## LOC524810 – Ig-like domain-containing protein in Bos taurus [G3MXB5]

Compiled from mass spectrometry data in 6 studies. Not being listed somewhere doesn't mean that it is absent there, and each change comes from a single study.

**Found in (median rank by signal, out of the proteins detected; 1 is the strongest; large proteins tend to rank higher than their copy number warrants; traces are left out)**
Brie cheese (microbial community with Bos taurus) — no. 68 of 1400 (1 study)
milk — no. 39 of 400 (1 study)
kefir (microbial community with Bos taurus) — no. 56 of 390 (1 study)
sperm — no. 870 of 1700 (1 study)

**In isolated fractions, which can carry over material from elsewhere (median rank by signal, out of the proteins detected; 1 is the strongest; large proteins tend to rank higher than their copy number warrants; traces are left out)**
uterine fluid, extracellular vesicles — no. 48 of 1600 (2 studies, 43 to 54)
milk, extracellular vesicles — no. 110 of 500 (2 studies, 84 to 130)
seminal plasma, extracellular vesicles — no. 200 of 1800 (1 study)